# DNAJB9 – DnaJ homolog subfamily B member 9, Bos taurus

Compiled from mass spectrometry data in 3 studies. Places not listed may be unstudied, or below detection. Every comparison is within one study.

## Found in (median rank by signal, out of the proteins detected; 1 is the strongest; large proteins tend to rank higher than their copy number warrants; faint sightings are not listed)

* milk somatic cells: #72 of 1500 (1 study)
* kefir (microbial community with Bos taurus): #83 of 390 (1 study)
* cottage cheese (microbial community with Bos taurus): #210 of 700 (1 study)
* milk (Bos mutus with Bos taurus): #200 of 410 (1 study)
* sour cream (microbial community with Bos taurus): #200 of 400 (1 study)
* milk: #210 of 410 (2 studies, 160 to 260)
* yogurt (microbial community with Bos taurus): #290 of 580 (1 study)
* Brie cheese (microbial community with Bos taurus): #540 of 1400 (1 study)